# Torsin (Torsin-like protein), Drosophila melanogaster

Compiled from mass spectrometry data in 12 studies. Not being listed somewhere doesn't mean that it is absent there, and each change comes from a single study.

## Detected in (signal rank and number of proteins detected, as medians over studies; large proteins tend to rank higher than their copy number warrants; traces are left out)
- S2R+ cells	no. 1200 of 4200 (1 study)
- prepupa	no. 1900 of 6900 (1 study)
- larva	no. 2100 of 5100 (2 studies, 2000 to 2200)
- whole body	no. 2300 of 4900 (2 studies, 1800 to 2800)
- head	no. 2500 of 5300 (3 studies, 1700 to 2700)
- testis	no. 2700 of 5700 (1 study)

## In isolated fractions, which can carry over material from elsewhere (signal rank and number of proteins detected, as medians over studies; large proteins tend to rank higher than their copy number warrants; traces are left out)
- S2 cells, lipid droplets	no. 610 of 4100 (1 study)
- L2-4 cells, membranes	no. 680 of 3900 (1 study)
- L2-4 cells, soluble nuclear extract	no. 740 of 3800 (1 study)
- L2-4 cells, final pellet	no. 760 of 3300 (1 study)

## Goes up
- dissected guts of adult female Drosophila melanogaster; P. entomophila infection (16 h) vs uninfected: 1.7× (n=5)

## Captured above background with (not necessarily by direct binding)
- NeutrAvidin pull-downs of biotinylated proteins from fat body of Drosophila melanogaster larvae 6 h after wing imaginal disc ablation; Golgi Mgat2-TurboID vs cytosolic V5-TurboID labeling: 18× (n=3)
- NeutrAvidin pull-downs of biotinylated proteins from fat body of Drosophila melanogaster larvae 6 h after wing imaginal disc ablation; ER BirA*G3-ER vs cytosolic V5-TurboID labeling: 22× (n=3)
- NeutrAvidin pull-downs of biotinylated proteins from fat body of Drosophila melanogaster larvae 6 h after wing imaginal disc ablation; Golgi Mgat2-TurboID vs lacZ without TurboID: 5.6× (n=3)
- NeutrAvidin pull-downs of biotinylated proteins from fat body of Drosophila melanogaster larvae 0 h after wing imaginal disc ablation; Golgi Mgat2-TurboID vs cytosolic V5-TurboID labeling: 39× (n=3); this study has 4 more such comparisons